Bos taurus NUCKS1, Nuclear ubiquitous casein and cyclin-dependent kinase substrate 1

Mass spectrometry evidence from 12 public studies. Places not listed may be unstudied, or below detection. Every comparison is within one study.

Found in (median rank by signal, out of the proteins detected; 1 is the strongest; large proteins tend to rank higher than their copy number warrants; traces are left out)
• testis; no. 120 of 4400 (1 study)
• vitreous humor; no. 280 of 1200 (1 study)
• cumulus cells; no. 430 of 2100 (1 study)
• rumen wall; no. 300 of 560 (1 study)
• myoblasts; no. 870 of 4800 (1 study)
• anterior pituitary; no. 910 of 3800 (1 study)
• endometrial epithelial cells; no. 720 of 1700 (1 study)
• MDBK cells; no. 1300 of 3100 (1 study)
• blastocyst; no. 1300 of 2300 (1 study)
• arcuate nucleus; no. 1700 of 4300 (1 study)
• MDBK cells (Bos taurus with Caprine alphaherpesvirus 1); no. 1500 of 3100 (1 study)
• corpus luteum; no. 1200 of 1700 (1 study)

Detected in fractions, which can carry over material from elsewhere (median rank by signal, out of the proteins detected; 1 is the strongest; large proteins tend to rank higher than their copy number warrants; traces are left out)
• vitreous humor, extracellular vesicles; no. 200 of 970 (1 study)

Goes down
• injury plus cytokines vs untreated — culture medium of knee articular cartilage explants from 1-2-week-old calves — 1.9x (n=3)